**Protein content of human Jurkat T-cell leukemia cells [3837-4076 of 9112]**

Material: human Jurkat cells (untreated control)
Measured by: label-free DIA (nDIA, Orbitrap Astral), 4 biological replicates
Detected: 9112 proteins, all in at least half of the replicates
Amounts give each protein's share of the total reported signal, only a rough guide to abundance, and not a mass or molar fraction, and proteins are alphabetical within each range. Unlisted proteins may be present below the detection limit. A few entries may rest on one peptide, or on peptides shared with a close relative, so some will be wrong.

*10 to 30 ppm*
Multidrug resistance-associated protein 1 (ABCC1) [P33527]; Lysophosphatidylserine lipase ABHD12 (ABHD12) [Q8N2K0]; Acyl-CoA-binding domain-containing protein 5 (ACBD5) [Q5T8D3]; Malonate--CoA ligase ACSF3, mitochondrial (ACSF3) [Q4G176]; Actin-related protein 10 (ACTR10) [Q9NZ32]; A-kinase anchor protein 8-like (AKAP8L) [Q9ULX6]; Aldehyde dehydrogenase family 16 member A1 (ALDH16A1) [Q8IZ83]; Dol-P-Glc:Glc(2)Man(9)GlcNAc(2)-PP-Dol alpha-1,2-glucosyltransferase (ALG10) [Q5BKT4]; Dolichyl pyrophosphate Glc1Man9GlcNAc2 alpha-1,3-glucosyltransferase (ALG8) [Q9BVK2]; Alpha-1,2-mannosyltransferase ALG9 (ALG9) [Q9H6U8]; Anaphase-promoting complex subunit 5 (ANAPC5) [Q9UJX4]; Ankyrin-2 (ANK2) [Q01484]; Ankyrin repeat and SAM domain-containing protein 1A (ANKS1A) [Q92625]; Brefeldin A-inhibited guanine nucleotide-exchange protein 2 (ARFGEF2) [Q9Y6D5]; Rho GTPase-activating protein 4 (ARHGAP4) [P98171]; Cell death regulator Aven (AVEN) [Q9NQS1]; B-cell lymphoma/leukemia 10 (BCL10) [O95999]; BET1-like protein (BET1L) [Q9NYM9]; Biogenesis of lysosome-related organelles complex 1 subunit 1 (BLOC1S1) [P78537]; Bridge-like lipid transfer protein family member 3A (BLTP3A) [Q6BDS2]; Bromodomain-containing protein 1 (BRD1) [O95696]; Bromodomain-containing protein 2 (BRD2) [P25440]; Protein BRICK1 (BRK1) [Q8WUW1]; BUD13 homolog (BUD13) [Q9BRD0]; UPF0449 protein C19orf25 (C19orf25) [Q9UFG5]; Ashwin (C2orf49) [Q9BVC5]; Calpain-7 (CAPN7) [Q9Y6W3].
Coiled-coil domain-containing protein 9 (CCDC9) [Q9Y3X0]; CD63 antigen (CD63) [P08962]; CD82 antigen (CD82) [P27701]; CD99 antigen-like protein 2 (CD99L2) [Q8TCZ2]; Cell division cycle protein 20 homolog (CDC20) [Q12834]; Cell division control protein 45 homolog (CDC45) [O75419]; Cyclin-dependent kinase 4 inhibitor C (CDKN2C) [P42773]; Major centromere autoantigen B (CENPB) [P07199]; Serine/threonine-protein kinase Chk2 (CHEK2) [O96017]; Charged multivesicular body protein 1b (CHMP1B) [Q7LBR1]; Charged multivesicular body protein 2a (CHMP2A) [O43633]; Chloride channel CLIC-like protein 1 (CLCC1) [Q96S66]; CAP-Gly domain-containing linker protein 1 (CLIP1) [P30622]; Conserved oligomeric Golgi complex subunit 4 (COG4) [Q9H9E3]; Conserved oligomeric Golgi complex subunit 5 (COG5) [Q9UP83]; COMM domain-containing protein 9 (COMMD9) [Q9P000]; Catenin beta-1 (CTNNB1) [P35222]; Cysteine-rich and transmembrane domain-containing protein 1 (CYSTM1) [Q9H1C7]; Dystroglycan 1 (DAG1) [Q14118]; Dynactin subunit 6 (DCTN6) [O00399]; Probable ATP-dependent RNA helicase DDX28 (DDX28) [Q9NUL7]; Diacylglycerol kinase alpha (DGKA) [P23743]; Dihydroorotate dehydrogenase (quinone), mitochondrial (DHODH) [Q02127]; Distal membrane-arm assembly complex protein 2 (DMAC2) [Q9NW81]; Dynamin-binding protein (DNMBP) [Q6XZF7]; 2-(3-amino-3-carboxypropyl)histidine synthase subunit 1 (DPH1) [Q9BZG8]; 2-(3-amino-3-carboxypropyl)histidine synthase subunit 2 (DPH2) [Q9BQC3].
tRNA-dihydrouridine(47) synthase [NAD(P)(+)]-like (DUS3L) [Q96G46]; Protein ecdysoneless homolog (ECD) [O95905]; Eukaryotic translation initiation factor 4E type 2 (EIF4E2) [O60573]; ER membrane protein complex subunit 6 (EMC6) [Q9BV81]; Endoplasmic reticulum aminopeptidase 2 (ERAP2) [Q6P179]; Exocyst complex component 6 (EXOC6) [Q8TAG9]; Protein phosphatase EYA3 (EYA3) [Q99504]; Phenylalanine--tRNA ligase, mitochondrial (FARS2) [O95363]; FAST kinase domain-containing protein 5, mitochondrial (FASTKD5) [Q7L8L6]; F-box/LRR-repeat protein 12 (FBXL12) [Q9NXK8]; FH1/FH2 domain-containing protein 1 (FHOD1) [Q9Y613]; Friend leukemia integration 1 transcription factor (FLI1) [Q01543]; Flotillin-1 (FLOT1) [O75955]; 40S small subunit processome assembly factor 1 (FSAF1) [Q8NDD1]; UAP56-interacting factor (FYTTD1) [Q96QD9]; Cyclin-G-associated kinase (GAK) [O14976]; Gem-associated protein 8 (GEMIN8) [Q9NWZ8]; DNA replication complex GINS protein PSF1 (GINS1) [Q14691]; Golgi phosphoprotein 3-like (GOLPH3L) [Q9H4A5]; Vesicle transport protein GOT1B (GOLT1B) [Q9Y3E0]; Golgi SNAP receptor complex member 1 (GOSR1) [O95249]; Transcription initiation factor IIE subunit beta (GTF2E2) [P29084]; Granzyme A (GZMA) [P12544]; Hepatoma-derived growth factor-related protein 3 (HDGFL3) [Q9Y3E1]; Haloacid dehalogenase-like hydrolase domain-containing protein 3 (HDHD3) [Q9BSH5]; Heme-binding protein 1 (HEBP1) [Q9NRV9]; E3 ubiquitin-protein ligase HERC2 (HERC2) [O95714].
Protein HIRA (HIRA) [P54198]; HLA class I histocompatibility antigen, B alpha chain (HLA-B) [P01889]; Heparan sulfate 2-O-sulfotransferase 1 (HS2ST1) [Q7LGA3]; Protein-S-isoprenylcysteine O-methyltransferase (ICMT) [O60725]; DNA-binding protein inhibitor ID-1 (ID1) [P41134]; Integrator complex subunit 10 (INTS10) [Q9NVR2]; Integrator complex subunit 12 (INTS12) [Q96CB8]; Integrator complex subunit 8 (INTS8) [Q75QN2]; Inositol 1,4,5-trisphosphate-gated calcium channel ITPR3 (ITPR3) [Q14573]; Influenza virus NS1A-binding protein (IVNS1ABP) [Q9Y6Y0]; Histone acetyltransferase KAT7 (KAT7) [O95251]; ER lumen protein-retaining receptor 1 (KDELR1) [P24390]; 3-ketodihydrosphingosine reductase (KDSR) [Q06136]; KH domain-containing, RNA-binding, signal transduction-associated protein 3 (KHDRBS3) [O75525]; Uncharacterized protein KIAA2013 (KIAA2013) [Q8IYS2]; Kinesin-like protein KIF3A (KIF3A) [Q9Y496]; Protein KRI1 homolog (KRI1) [Q8N9T8]; Keratin, type I cytoskeletal 10 (KRT10) [P13645]; Protein KTI12 homolog (KTI12) [Q96EK9]; LIM domain only protein 7 (LMO7) [Q8WWI1]; E3 ubiquitin-protein transferase MAEA (MAEA) [Q7L5Y9]; Serine/threonine-protein kinase MARK2 (MARK2) [Q7KZI7]; MAP/microtubule affinity-regulating kinase 3 (MARK3) [P27448]; Enoyl-[acyl-carrier-protein] reductase, mitochondrial (MECR) [Q9BV79]; Mediator of RNA polymerase II transcription subunit 14 (MED14) [O60244]; Mediator of RNA polymerase II transcription subunit 29 (MED29) [Q9NX70]; Mediator of RNA polymerase II transcription subunit 31 (MED31) [Q9Y3C7].
Microfibrillar-associated protein 1 (MFAP1) [P55081]; Mitofusin-2 (MFN2) [O95140]; MAX gene-associated protein (MGA) [Q8IWI9]; Mesoderm induction early response protein 1 (MIER1) [Q8N108]; E3 ubiquitin-protein ligase makorin-2 (MKRN2) [Q9H000]; MOB-like protein phocein (MOB4) [Q9Y3A3]; Motile sperm domain-containing protein 2 (MOSPD2) [Q8NHP6]; Myelin protein zero-like protein 1 (MPZL1) [O95297]; MRG/MORF4L-binding protein (MRGBP) [Q9NV56]; Small ribosomal subunit protein uS12m (MRPS12) [O15235]; Small ribosomal subunit protein uS3m (MRPS24) [Q96EL2]; Myotubularin (MTM1) [Q13496]; Nck-associated protein 1 (NCKAP1) [Q9Y2A7]; NADH dehydrogenase [ubiquinone] 1 beta subcomplex subunit 6 (NDUFB6) [O95139]; NADH dehydrogenase [ubiquinone] 1 beta subcomplex subunit 8, mitochondrial (NDUFB8) [O95169]; E3 ubiquitin-protein ligase NEDD4-like (NEDD4L) [Q96PU5]; Nuclear transcription factor Y subunit alpha (NFYA) [P23511]; Nucleolar protein 8 (NOL8) [Q76FK4]; Histone-lysine N-methyltransferase NSD2 (NSD2) [O96028]; Cytosolic 5'-nucleotidase 3A (NT5C3A) [Q9H0P0]; Cytosolic Fe-S cluster assembly factor NUBP1 (NUBP1) [P53384]; Nuclear ubiquitous casein and cyclin-dependent kinase substrate 1 (NUCKS1) [Q9H1E3]; ADP-ribose pyrophosphatase, mitochondrial (NUDT9) [Q9BW91]; Kinetochore protein Nuf2 (NUF2) [Q9BZD4]; Protein numb homolog (NUMB) [P49757]; Nucleoporin p58/p45 (NUP58) [Q9BVL2]; NTF2-related export protein 1 (NXT1) [Q9UKK6].
2'-5'-oligoadenylate synthase 3 (OAS3) [Q9Y6K5]; Protein O-GlcNAcase (OGA) [O60502]; Ubiquitin thioesterase OTUB1 (OTUB1) [Q96FW1]; Phosphofurin acidic cluster sorting protein 1 (PACS1) [Q6VY07]; Paladin (PALD1) [Q9ULE6]; Protein mono-ADP-ribosyltransferase PARP14 (PARP14) [Q460N5]; mRNA (2'-O-methyladenosine-N(6)-)-methyltransferase (PCIF1) [Q9H4Z3]; Choline-phosphate cytidylyltransferase A (PCYT1A) [P49585]; Protein PET100 homolog, mitochondrial (PET100) [P0DJ07]; PHD finger protein 3 (PHF3) [Q92576]; Phosphorylase b kinase regulatory subunit beta (PHKB) [Q93100]; Phosphorylase b kinase gamma catalytic chain, liver/testis isoform (PHKG2) [P15735]; 14 kDa phosphohistidine phosphatase (PHPT1) [Q9NRX4]; Mismatch repair endonuclease PMS2 (PMS2) [P54278]; DNA-directed RNA polymerase I subunit RPA43 (POLR1F) [Q3B726]; Liprin-alpha-1 (PPFIA1) [Q13136]; Serine/threonine-protein phosphatase 2A 56 kDa regulatory subunit alpha isoform (PPP2R5A) [Q15172]; Protein kinase C delta type (PRKCD) [Q05655]; Protein arginine N-methyltransferase 7 (PRMT7) [Q9NVM4]; Proteasome subunit beta type-10 (PSMB10) [P40306]; N-acetyltaurine hydrolase (PTER) [Q96BW5]; Rab11 family-interacting protein 1 (RAB11FIP1) [Q6WKZ4]; Prenylated Rab acceptor protein 1 (RABAC1) [Q9UI14]; RalA-binding protein 1 (RALBP1) [Q15311]; E3 ubiquitin-protein ligase RBBP6 (RBBP6) [Q7Z6E9]; Retinol dehydrogenase 13 (RDH13) [Q8NBN7]; Required for meiotic nuclear division protein 1 homolog (RMND1) [Q9NWS8].
E3 ubiquitin-protein transferase RMND5A (RMND5A) [Q9H871]; Ribonuclease H1 (RNASEH1) [O60930]; RING finger protein 214 (RNF214) [Q8ND24]; Ribonuclease P protein subunit p25 (RPP25) [Q9BUL9]; Ribonuclease P protein subunit p25-like protein (RPP25L) [Q8N5L8]; Regulatory-associated protein of mTOR (RPTOR) [Q8N122]; Ras-related protein R-Ras (RRAS) [P10301]; RUS family member 1 (RUSF1) [Q96GQ5]; Histone deacetylase complex subunit SAP130 (SAP130) [Q9H0E3]; Secernin-2 (SCRN2) [Q96FV2]; Protein sel-1 homolog 1 (SEL1L) [Q9UBV2]; Vesicle transport protein SFT2B (SFT2D2) [O95562]; Sideroflexin-4 (SFXN4) [Q6P4A7]; Endophilin-A1 (SH3GL2) [Q99962]; Spindle and kinetochore-associated protein 3 (SKA3) [Q8IX90]; Peroxisomal membrane protein PMP34 (SLC25A17) [O43808]; Proton-coupled zinc antiporter SLC30A1 (SLC30A1) [Q9Y6M5]; Solute carrier family 35 member E1 (SLC35E1) [Q96K37]; Stromal membrane-associated protein 1 (SMAP1) [Q8IYB5]; Stromal membrane-associated protein 2 (SMAP2) [Q8WU79]; Structural maintenance of chromosomes protein 5 (SMC5) [Q8IY18]; Sortilin-related receptor (SORL1) [Q92673]; E3 ubiquitin-protein ligase CHIP (STUB1) [Q9UNE7]; Syntaxin-6 (STX6) [O43752]; Sin3 histone deacetylase corepressor complex component SDS3 (SUDS3) [Q9H7L9]; SURP and G-patch domain-containing protein 1 (SUGP1) [Q8IWZ8]; Pre-mRNA-splicing factor SYF2 (SYF2) [O95926].
Transcription initiation factor TFIID subunit 10 (TAF10) [Q12962]; Serine/threonine-protein kinase TAO1 (TAOK1) [Q7L7X3]; TBC1 domain family member 10B (TBC1D10B) [Q4KMP7]; TBC1 domain family member 9 (TBC1D9) [Q6ZT07]; Serine/threonine-protein kinase TBK1 (TBK1) [Q9UHD2]; Transcription factor 12 (TCF12) [Q99081]; Ribosome quality control complex subunit TCF25 (TCF25) [Q9BQ70]; Tyrosyl-DNA phosphodiesterase 1 (TDP1) [Q9NUW8]; Testis-expressed protein 10 (TEX10) [Q9NXF1]; Threonine synthase-like 1 (THNSL1) [Q8IYQ7]; Complex I assembly factor TIMMDC1, mitochondrial (TIMMDC1) [Q9NPL8]; Transmembrane emp24 domain-containing protein 3 (TMED3) [Q9Y3Q3]; Transmembrane protein 87A (TMEM87A) [Q8NBN3]; TOM1-like protein 1 (TOM1L1) [O75674]; Torsin-1A (TOR1A) [O14656]; Apoptosis-stimulating of p53 protein 2 (TP53BP2) [Q13625]; Quinone oxidoreductase PIG3 (TP53I3) [Q53FA7]; TNF receptor-associated factor 6 (TRAF6) [Q9Y4K3]; TP53-regulated inhibitor of apoptosis 1 (TRIAP1) [O43715]; Zinc finger protein RFP (TRIM27) [P14373]; E3 ubiquitin-protein ligase TRIM32 (TRIM32) [Q13049]; tRNA-splicing endonuclease subunit Sen54 (TSEN54) [Q7Z6J9]; Testis-specific Y-encoded-like protein 5 (TSPYL5) [Q86VY4]; Titin (TTN) [Q8WZ42]; Tumor suppressor candidate 2 (TUSC2) [O75896]; Ubiquitin-associated domain-containing protein 2 (UBAC2) [Q8NBM4]; Ubiquitin-conjugating enzyme E2 E2 (UBE2E2) [Q96LR5].
Ubiquitin-conjugating enzyme E2 J1 (UBE2J1) [Q9Y385]; Ubiquitin-conjugating enzyme E2 Q2 (UBE2Q2) [Q8WVN8]; Ubiquitin conjugation factor E4 B (UBE4B) [O95155]; E3 ubiquitin-protein ligase UBR1 (UBR1) [Q8IWV7]; UBX domain-containing protein 6 (UBXN6) [Q9BZV1]; Uracil-DNA glycosylase (UNG) [P13051]; Ubiquinol-cytochrome c reductase complex assembly factor 1 (UQCC1) [Q9NVA1]; Ubiquitin carboxyl-terminal hydrolase 13 (USP13) [Q92995]; Vesicle-associated membrane protein 5 (VAMP5) [O95183]; Vacuolar protein sorting-associated protein 33A (VPS33A) [Q96AX1]; Vacuolar protein sorting-associated protein 45 (VPS45) [Q9NRW7]; Vacuolar protein sorting-associated protein 72 homolog (VPS72) [Q15906]; WASH complex subunit 4 (WASHC4) [Q2M389]; WD repeat-containing protein 44 (WDR44) [Q5JSH3]; WD repeat-containing protein 76 (WDR76) [Q9H967]; WD repeat-containing protein 91 (WDR91) [A4D1P6]; Exportin-4 (XPO4) [Q9C0E2]; Zinc finger CCCH domain-containing protein 7B (ZC3H7B) [Q9UGR2]; Zinc finger CCCH-type with G patch domain-containing protein (ZGPAT) [Q8N5A5]; Zinc finger MYM-type protein 2 (ZMYM2) [Q9UBW7]; MYND-type zinc finger-containing chromatin reader ZMYND8 (ZMYND8) [Q9ULU4]; Zinc finger protein 593 (ZNF593) [O00488]; Outer kinetochore KNL1 complex subunit ZWINT (ZWINT) [O95229]; Zinc finger ZZ-type and EF-hand domain-containing protein 1 (ZZEF1) [O43149].